**oprH (Outer membrane protein H1) in Pseudomonas putida [Q88NM2]**

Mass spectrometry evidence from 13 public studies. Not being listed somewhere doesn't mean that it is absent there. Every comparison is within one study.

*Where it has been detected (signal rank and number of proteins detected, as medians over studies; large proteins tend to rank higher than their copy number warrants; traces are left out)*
cultured cells — rank 180 of 2000 (13 studies, middle half 29 to 660)

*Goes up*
engineered Pseudomonas putida KT2440 strain grown in M9 minimal medium; L-malate added to D-alanine vs D-alanine alone: 10-fold (n=3)
Pseudomonas putida KT2440 strain HGL0496 cultured in M9 glucose medium; isoprenol vs no isoprenol: 6.9-fold (n=3)
Pseudomonas putida KT2440 strain HGL0500 cultured in M9 glucose medium; isoprenol vs no isoprenol: 6.7-fold (n=3)
Pseudomonas putida KT2440 strain HGL0638 cultured in M9 glucose medium; isoprenol vs no isoprenol: 11-fold (n=3)
Pseudomonas putida KT2440 strain HGL0640 cultured in M9 glucose medium; isoprenol vs no isoprenol: 6.5-fold (n=3)
Pseudomonas putida KT2440 wild-type strain cultures; acetate vs glucose as carbon source: 3.7-fold (n=3)
cells of engineered Pseudomonas putida KT2440 strains; high sugar mixture vs glucose minimal medium, evolved strain LSM1: 1.8-fold (n=4)
Pseudomonas putida KT2440 carrying an empty vector; 1 g/L isoprenol vs no isoprenol: 1.9-fold (n=4)
Pseudomonas putida KT2440 engineered strain 2595; 48 h vs 8 h in deepwell plates: 4.6-fold (n=3)
Pseudomonas putida KT2440 engineered strain 2595; 48 h vs 8 h in tubes: 2.9-fold (n=3)
Pseudomonas putida KT2440 CRISPRi strains engineered for isoprenol production; CRISPRi PP_0368+PP_0751+PP_4189 vs control strain: 1.8-fold (n=3)
Pseudomonas putida KT2440 CRISPRi strains engineered for isoprenol production; CRISPRi PP_0751+PP_4191 vs control strain: 1.7-fold (n=3)
Pseudomonas putida KT2440 CRISPRi strains engineered for isoprenol production; CRISPRi PP_0751+PP_4192 vs control strain: 1.8-fold (n=3)

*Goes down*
engineered Pseudomonas putida KT2440 strain grown in M9 minimal medium; p-coumarate added to D-alanine and L-malate vs D-alanine and L-malate alone: 2-fold (n=3)
Pseudomonas putida KT2440 isoprenol-producing CRISPRi strains; CRISPRi of PP_0812, PP_0815 vs control strain: 1.8-fold (n=3)
Pseudomonas putida KT2440 isoprenol-producing CRISPRi strains; CRISPRi of PP_0812, PP_1769 vs control strain: 2.2-fold (n=3)
Pseudomonas putida KT2440 isoprenol-producing CRISPRi strains; CRISPRi of PP_0812, PP_4189 vs control strain: 2-fold (n=3)
Pseudomonas putida KT2440 isoprenol-producing CRISPRi strains; CRISPRi of PP_0813, PP_0814 vs control strain: 2.2-fold (n=3)
Pseudomonas putida KT2440 CRISPRi strains engineered for isoprenol production; CRISPRi PP_0368+PP_0751+PP_0812+PP_0815 vs control strain: 1.6-fold (n=3)
Pseudomonas putida KT2440 CRISPRi strains engineered for isoprenol production; CRISPRi PP_0368+PP_0751+PP_0812 vs control strain: 2.1-fold (n=3)
Pseudomonas putida KT2440 CRISPRi strains engineered for isoprenol production; CRISPRi PP_0368+PP_0751+PP_0813 vs control strain: 1.7-fold (n=3)
Pseudomonas putida KT2440 CRISPRi strains engineered for isoprenol production; CRISPRi PP_0368+PP_0812+PP_0813+PP_0815 vs control strain: 1.8-fold (n=3); this study has 6 more such comparisons
Pseudomonas putida KT2440 cells; 50 uM PQQ vs DMSO, start-phase culture: 1.5-fold (n=4)
genome-reduced Pseudomonas putida KT2440 SEM1.4 cells grown on acetate minimal medium; gacA E197K and fabB L77P double mutant vs parental strain, both grown in 100 mM acetate: 1.5-fold (n=4)